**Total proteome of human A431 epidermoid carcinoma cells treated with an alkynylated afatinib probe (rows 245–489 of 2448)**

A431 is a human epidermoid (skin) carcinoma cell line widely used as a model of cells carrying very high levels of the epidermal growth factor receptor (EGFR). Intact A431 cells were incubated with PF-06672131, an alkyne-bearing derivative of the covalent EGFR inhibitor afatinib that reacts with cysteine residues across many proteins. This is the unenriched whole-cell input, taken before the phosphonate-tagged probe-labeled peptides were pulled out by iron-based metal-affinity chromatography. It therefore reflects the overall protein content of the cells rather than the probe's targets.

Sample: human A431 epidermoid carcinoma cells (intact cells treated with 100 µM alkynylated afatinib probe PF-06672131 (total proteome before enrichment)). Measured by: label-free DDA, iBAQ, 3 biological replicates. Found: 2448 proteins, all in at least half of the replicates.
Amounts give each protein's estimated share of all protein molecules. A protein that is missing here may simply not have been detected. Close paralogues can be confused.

| Gene | Protein | Share (%) |
| --- | --- | --- |
| RPLP2 | Large ribosomal subunit protein P2 | 0.11 |
| RPLP0/RPLP0P6 | Large ribosomal subunit protein uL10 | 0.11 |
| RPL10A | Large ribosomal subunit protein uL1 | 0.11 |
| XRCC6 | X-ray repair cross-complementing protein 6 | 0.11 |
| S100A14 | Protein S100-A14 | 0.11 |
| GLRX3 | Glutaredoxin-3 | 0.11 |
| CHMP4B | Charged multivesicular body protein 4b | 0.11 |
| RAB6A/RAB6B | Ras-related protein Rab-6A | 0.11 |
| HM13 | Signal peptide peptidase | 0.11 |
| NONO | Non-POU domain-containing octamer-binding protein | 0.11 |
| YBX1 | Y-box-binding protein 1 | 0.11 |
| MTHFD1 | C-1-tetrahydrofolate synthase, cytoplasmic | 0.11 |
| RBBP7 | Histone-binding protein RBBP7 | 0.11 |
| LRPPRC | Leucine-rich PPR motif-containing protein, mitochondrial | 0.11 |
| TXN | Thioredoxin | 0.11 |
| SRSF3 | Serine/arginine-rich splicing factor 3 | 0.11 |
| EZR | Ezrin | 0.11 |
| RPL35 | Large ribosomal subunit protein uL29 | 0.11 |
| CLTC | Clathrin heavy chain 1 | 0.11 |
| OAT | Ornithine aminotransferase, mitochondrial | 0.1 |
| TOMM34 | Mitochondrial import receptor subunit TOM34 | 0.1 |
| DUT | Deoxyuridine 5'-triphosphate nucleotidohydrolase, mitochondrial | 0.1 |
| ATP5PO | ATP synthase peripheral stalk subunit OSCP, mitochondrial | 0.1 |
| PRKCSH | Glucosidase 2 subunit beta | 0.1 |
| PSME2 | Proteasome activator complex subunit 2 | 0.1 |
| PTBP1 | Polypyrimidine tract-binding protein 1 | 0.1 |
| PHB2 | Prohibitin-2 | 0.1 |
| EIF3B | Eukaryotic translation initiation factor 3 subunit B | 0.1 |
| RPL9 | Large ribosomal subunit protein uL6 | 0.1 |
| TFRC | Transferrin receptor protein 1 | 0.1 |
| PSMD11 | 26S proteasome non-ATPase regulatory subunit 11 | 0.1 |
| MRPL12 | Large ribosomal subunit protein bL12m | 0.1 |
| BUB3 | Mitotic checkpoint protein BUB3 | 0.1 |
| FUBP1 | Far upstream element-binding protein 1 | 0.099 |
| HSPB1 | Heat shock protein beta-1 | 0.099 |
| ATXN10 | Ataxin-10 | 0.099 |
| PSMA5 | Proteasome subunit alpha type-5 | 0.099 |
| YARS1 | Tyrosine--tRNA ligase, cytoplasmic | 0.098 |
| PPP1CA | Serine/threonine-protein phosphatase PP1-alpha catalytic subunit | 0.098 |
| IPO5 | Importin-5 | 0.098 |
| PGD | 6-phosphogluconate dehydrogenase, decarboxylating | 0.098 |
| CAPZA1 | F-actin-capping protein subunit alpha-1 | 0.097 |
| HSPA4 | Heat shock 70 kDa protein 4 | 0.097 |
| FKBP4 | Peptidyl-prolyl cis-trans isomerase FKBP4 | 0.096 |
| EIF5A/EIF5AL1/EIF5A2 | Eukaryotic translation initiation factor 5A-1 | 0.096 |
| HNRNPA3 | Heterogeneous nuclear ribonucleoprotein A3 | 0.096 |
| XRCC5 | X-ray repair cross-complementing protein 5 | 0.095 |
| RAB2A | Ras-related protein Rab-2A | 0.094 |
| MARCKS | Myristoylated alanine-rich C-kinase substrate | 0.094 |
| PDCD5 | Programmed cell death protein 5 | 0.094 |
| SRSF7 | Serine/arginine-rich splicing factor 7 | 0.094 |
| ERP29 | Endoplasmic reticulum resident protein 29 | 0.093 |
| PDLIM1 | PDZ and LIM domain protein 1 | 0.093 |
| STRAP | Serine-threonine kinase receptor-associated protein | 0.092 |
| PSMD13 | 26S proteasome non-ATPase regulatory subunit 13 | 0.092 |
| HNRNPF | Heterogeneous nuclear ribonucleoprotein F | 0.092 |
| TPD52L2 | Tumor protein D54 | 0.091 |
| DHX9 | ATP-dependent RNA helicase A | 0.091 |
| RPS8 | Small ribosomal subunit protein eS8 | 0.091 |
| MCTS1 | Malignant T-cell-amplified sequence 1 | 0.091 |
| CBX3 | Chromobox protein homolog 3 | 0.091 |
| CNN3 | Calponin-3 | 0.091 |
| NAMPT | Nicotinamide phosphoribosyltransferase | 0.09 |
| RPL27 | Large ribosomal subunit protein eL27 | 0.089 |
| FSCN1 | Fascin | 0.089 |
| ALDH1A3 | Retinaldehyde dehydrogenase 3 | 0.089 |
| PSMC5 | 26S proteasome regulatory subunit 8 | 0.088 |
| ADH5 | Alcohol dehydrogenase class-3 | 0.088 |
| VCL | Vinculin | 0.088 |
| CS | Citrate synthase, mitochondrial | 0.088 |
| EIF1AX/EIF1AY | Eukaryotic translation initiation factor 1A, X-chromosomal | 0.087 |
| APRT | Adenine phosphoribosyltransferase | 0.087 |
| SERPINB5 | Serpin B5 | 0.086 |
| PLS3 | Plastin-3 | 0.086 |
| TARDBP | TAR DNA-binding protein 43 | 0.086 |
| STIP1 | Stress-induced-phosphoprotein 1 | 0.085 |
| SARNP | SAP domain-containing ribonucleoprotein | 0.085 |
| ARPC4 | Actin-related protein 2/3 complex subunit 4 | 0.085 |
| EIF2S3/EIF2S3B | Eukaryotic translation initiation factor 2 subunit 3 | 0.085 |
| SNX3 | Sorting nexin-3 | 0.085 |
| PSAT1 | Phosphoserine aminotransferase | 0.085 |
| GNAI3 | Guanine nucleotide-binding protein G(i) subunit alpha-3 | 0.084 |
| NPEPPS | Puromycin-sensitive aminopeptidase | 0.084 |
| DDX5 | Probable ATP-dependent RNA helicase DDX5 | 0.083 |
| RARS1 | Arginine--tRNA ligase, cytoplasmic | 0.082 |
| PSMA3 | Proteasome subunit alpha type-3 | 0.082 |
| ACTG1 | Actin, cytoplasmic 2 | 0.082 |
| MT-CO2 | Cytochrome c oxidase subunit 2 | 0.081 |
| UBA1 | Ubiquitin-like modifier-activating enzyme 1 | 0.081 |
| MAGOHB | Protein mago nashi homolog 2 | 0.081 |
| NAP1L1 | Nucleosome assembly protein 1-like 1 | 0.08 |
| USP14 | Ubiquitin carboxyl-terminal hydrolase 14 | 0.08 |
| BAG2 | BAG family molecular chaperone regulator 2 | 0.08 |
| RPL5 | Large ribosomal subunit protein uL18 | 0.08 |
| ATP5MG | ATP synthase F(0) complex subunit g, mitochondrial | 0.08 |
| EIF3F | Eukaryotic translation initiation factor 3 subunit F | 0.079 |
| CANX | Calnexin | 0.079 |
| H1-4 | Histone H1.4 | 0.079 |
| EIF3I | Eukaryotic translation initiation factor 3 subunit I | 0.079 |
| MYH9 | Myosin-9 | 0.079 |
| GOT1 | Aspartate aminotransferase, cytoplasmic | 0.078 |
| RPN2 | Dolichyl-diphosphooligosaccharide--protein glycosyltransferase subunit 2 | 0.078 |
| DLST | Dihydrolipoyllysine-residue succinyltransferase component of 2-oxoglutarate dehydrogenase complex, mitochondrial | 0.078 |
| LYPLA1 | Acyl-protein thioesterase 1 | 0.078 |
| OLA1 | Obg-like ATPase 1 | 0.078 |
| EIF3G | Eukaryotic translation initiation factor 3 subunit G | 0.078 |
| GARS1 | Glycine--tRNA ligase | 0.078 |
| ACTR2 | Actin-related protein 2 | 0.078 |
| PCBD1 | Pterin-4-alpha-carbinolamine dehydratase | 0.078 |
| SEC22B | Vesicle-trafficking protein SEC22b | 0.077 |
| SGTA | Small glutamine-rich tetratricopeptide repeat-containing protein alpha | 0.077 |
| HNRNPU | Heterogeneous nuclear ribonucleoprotein U | 0.077 |
| TMED9 | Transmembrane emp24 domain-containing protein 9 | 0.076 |
| PCBP2 | Poly(rC)-binding protein 2 | 0.076 |
| CSDE1 | Cold shock domain-containing protein E1 | 0.076 |
| HPRT1 | Hypoxanthine-guanine phosphoribosyltransferase | 0.076 |
| IQGAP1 | Ras GTPase-activating-like protein IQGAP1 | 0.075 |
| CTNNA1 | Catenin alpha-1 | 0.075 |
| HMGB2 | High mobility group protein B2 | 0.075 |
| CMPK1 | UMP-CMP kinase | 0.075 |
| PCMT1 | Protein-L-isoaspartate(D-aspartate) O-methyltransferase | 0.075 |
| HDGF | Hepatoma-derived growth factor | 0.075 |
| ANXA3 | Annexin A3 | 0.075 |
| SERPINB1 | Leukocyte elastase inhibitor | 0.075 |
| PRPF19 | Pre-mRNA-processing factor 19 | 0.075 |
| ETF1 | Eukaryotic peptide chain release factor subunit 1 | 0.075 |
| PAK2 | Serine/threonine-protein kinase PAK 2 | 0.074 |
| RPL3 | Large ribosomal subunit protein uL3 | 0.074 |
| PFKP | ATP-dependent 6-phosphofructokinase, platelet type | 0.074 |
| RPL24 | Large ribosomal subunit protein eL24 | 0.073 |
| G6PD | Glucose-6-phosphate 1-dehydrogenase | 0.073 |
| CDK1 | Cyclin-dependent kinase 1 | 0.073 |
| PSME3 | Proteasome activator complex subunit 3 | 0.073 |
| HNRNPL | Heterogeneous nuclear ribonucleoprotein L | 0.073 |
| NMES1 | Normal mucosa of esophagus-specific gene 1 protein | 0.072 |
| HNRNPR | Heterogeneous nuclear ribonucleoprotein R | 0.072 |
| CNDP2 | Cytosolic non-specific dipeptidase | 0.072 |
| DARS1 | Aspartate--tRNA ligase, cytoplasmic | 0.072 |
| IGF2BP3 | Insulin-like growth factor 2 mRNA-binding protein 3 | 0.071 |
| CTSD | Cathepsin D | 0.071 |
| CNN2 | Calponin-2 | 0.071 |
| ARF4 | ADP-ribosylation factor 4 | 0.071 |
| TRIM28 | Transcription intermediary factor 1-beta | 0.071 |
| SNRPA1 | U2 small nuclear ribonucleoprotein A' | 0.071 |
| HSD17B12 | Very-long-chain 3-oxoacyl-CoA reductase | 0.071 |
| EIF2S2 | Eukaryotic translation initiation factor 2 subunit 2 | 0.071 |
| RPL27A | Large ribosomal subunit protein uL15 | 0.07 |
| GNG12 | Guanine nucleotide-binding protein G(I)/G(S)/G(O) subunit gamma-12 | 0.07 |
| CD9 | CD9 antigen | 0.07 |
| SLC25A3 | Solute carrier family 25 member 3 | 0.069 |
| ECHS1 | Enoyl-CoA hydratase, mitochondrial | 0.069 |
| PRDX3 | Thioredoxin-dependent peroxide reductase, mitochondrial | 0.069 |
| SERBP1 | SERPINE1 mRNA-binding protein 1 | 0.069 |
| COX4I1 | Cytochrome c oxidase subunit 4 isoform 1, mitochondrial | 0.069 |
| EIF3E | Eukaryotic translation initiation factor 3 subunit E | 0.069 |
| AKR1B1 | Aldo-keto reductase family 1 member B1 | 0.069 |
| LSM6 | U6 snRNA-associated Sm-like protein LSm6 | 0.068 |
| ATIC | Bifunctional purine biosynthesis protein ATIC | 0.068 |
| RANGAP1 | Ran GTPase-activating protein 1 | 0.068 |
| MATR3 | Matrin-3 | 0.068 |
| LSM2 | U6 snRNA-associated Sm-like protein LSm2 | 0.068 |
| ATP1B1 | Sodium/potassium-transporting ATPase subunit beta-1 | 0.067 |
| RPS5 | Small ribosomal subunit protein uS7 | 0.067 |
| SMS | Spermine synthase | 0.067 |
| HNRNPC | Heterogeneous nuclear ribonucleoproteins C1/C2 | 0.067 |
| RBM8A | RNA-binding protein 8A | 0.067 |
| SLC1A5 | Neutral amino acid transporter B(0) | 0.067 |
| EIF3L | Eukaryotic translation initiation factor 3 subunit L | 0.067 |
| G3BP1 | Ras GTPase-activating protein-binding protein 1 | 0.066 |
| NPM3 | Nucleoplasmin-3 | 0.066 |
| MTAP | S-methyl-5'-thioadenosine phosphorylase | 0.066 |
| APEX1 | DNA repair nuclease/redox regulator APEX1 | 0.066 |
| GLO1 | Lactoylglutathione lyase | 0.066 |
| MDH1 | Malate dehydrogenase, cytoplasmic | 0.065 |
| DDOST | Dolichyl-diphosphooligosaccharide--protein glycosyltransferase 48 kDa subunit | 0.065 |
| PDCD6 | Programmed cell death protein 6 | 0.065 |
| HNRNPH3 | Heterogeneous nuclear ribonucleoprotein H3 | 0.065 |
| SSR1 | Translocon-associated protein subunit alpha | 0.065 |
| NUDT5 | ADP-sugar pyrophosphatase | 0.065 |
| B2M | Beta-2-microglobulin | 0.065 |
| GART | Trifunctional purine biosynthetic protein adenosine-3 | 0.064 |
| UBE2M | NEDD8-conjugating enzyme Ubc12 | 0.064 |
| PLIN3 | Perilipin-3 | 0.064 |
| GANAB | Neutral alpha-glucosidase AB | 0.064 |
| GMPS | GMP synthase [glutamine-hydrolyzing] | 0.064 |
| NAP1L4 | Nucleosome assembly protein 1-like 4 | 0.064 |
| ABCE1 | ATP-binding cassette sub-family E member 1 | 0.064 |
| UBXN1 | UBX domain-containing protein 1 | 0.064 |
| AHNAK | Neuroblast differentiation-associated protein AHNAK | 0.063 |
| USP5 | Ubiquitin carboxyl-terminal hydrolase 5 | 0.063 |
| CYB5B | Cytochrome b5 type B | 0.063 |
| CBR1 | Carbonyl reductase [NADPH] 1 | 0.063 |
| CPNE1 | Copine-1 | 0.063 |
| ST13/ST13P5/ST13P4 | Hsc70-interacting protein | 0.063 |
| STMN1 | Stathmin | 0.063 |
| PSMB5 | Proteasome subunit beta type-5 | 0.062 |
| VTA1 | Vacuolar protein sorting-associated protein VTA1 homolog | 0.062 |
| CPNE3 | Copine-3 | 0.062 |
| U2AF1/U2AF1L4 | Splicing factor U2AF 35 kDa subunit | 0.062 |
| RTCB | RNA-splicing ligase RtcB homolog | 0.061 |
| SARS1 | Serine--tRNA ligase, cytoplasmic | 0.061 |
| PGLS | 6-phosphogluconolactonase | 0.061 |
| ARPC5 | Actin-related protein 2/3 complex subunit 5 | 0.061 |
| TWF1 | Twinfilin-1 | 0.061 |
| HAT1 | Histone acetyltransferase type B catalytic subunit | 0.061 |
| RPL21 | Large ribosomal subunit protein eL21 | 0.061 |
| RPL28 | Large ribosomal subunit protein eL28 | 0.06 |
| ATP5ME | ATP synthase F(0) complex subunit e, mitochondrial | 0.06 |
| ACTN4 | Alpha-actinin-4 | 0.06 |
| CAVIN1 | Caveolae-associated protein 1 | 0.06 |
| NARS1 | Asparagine--tRNA ligase, cytoplasmic | 0.06 |
| HMGB3 | High mobility group protein B3 | 0.06 |
| COX6C | Cytochrome c oxidase subunit 6C | 0.06 |
| EHD1 | EH domain-containing protein 1 | 0.06 |
| CAPRIN1 | Caprin-1 | 0.06 |
| HMGCS1 | Hydroxymethylglutaryl-CoA synthase, cytoplasmic | 0.06 |
| TXNL1 | Thioredoxin-like protein 1 | 0.06 |
| KPNB1 | Importin subunit beta-1 | 0.06 |
| TXNDC17 | Thioredoxin domain-containing protein 17 | 0.059 |
| PSMG2 | Proteasome assembly chaperone 2 | 0.059 |
| SRPRB | Signal recognition particle receptor subunit beta | 0.059 |
| AK2 | Adenylate kinase 2, mitochondrial | 0.059 |
| IDH1 | Isocitrate dehydrogenase [NADP] cytoplasmic | 0.059 |
| MAL2 | Protein MAL2 | 0.059 |
| TUBB6 | Tubulin beta-6 chain | 0.059 |
| HMGA1 | High mobility group protein HMG-I/HMG-Y | 0.058 |
| SLC7A5 | Large neutral amino acids transporter small subunit 1 | 0.058 |
| MIF | Macrophage migration inhibitory factor | 0.058 |
| PSMB2 | Proteasome subunit beta type-2 | 0.058 |
| HADHA | Trifunctional enzyme subunit alpha, mitochondrial | 0.058 |
| EIF2A | Eukaryotic translation initiation factor 2A | 0.057 |
| HLA-A | HLA class I histocompatibility antigen, A alpha chain | 0.057 |
| ACAT1 | Acetyl-CoA acetyltransferase, mitochondrial | 0.057 |
| JUP | Junction plakoglobin | 0.057 |
| FDPS | Farnesyl pyrophosphate synthase | 0.057 |
| PRDX4 | Peroxiredoxin-4 | 0.057 |
| ETFA | Electron transfer flavoprotein subunit alpha, mitochondrial | 0.057 |
| DAD1 | Dolichyl-diphosphooligosaccharide--protein glycosyltransferase subunit DAD1 | 0.057 |
| UBE2L3 | Ubiquitin-conjugating enzyme E2 L3 | 0.057 |
| SUGT1 | Protein SGT1 homolog | 0.057 |
| SET/SETSIP | Protein SET | 0.057 |
| AP2B1 | AP-2 complex subunit beta | 0.056 |
| TPM3 | Tropomyosin alpha-3 chain | 0.056 |
| HNRNPD | Heterogeneous nuclear ribonucleoprotein D0 | 0.056 |
| DDAH1 | N(G),N(G)-dimethylarginine dimethylaminohydrolase 1 | 0.056 |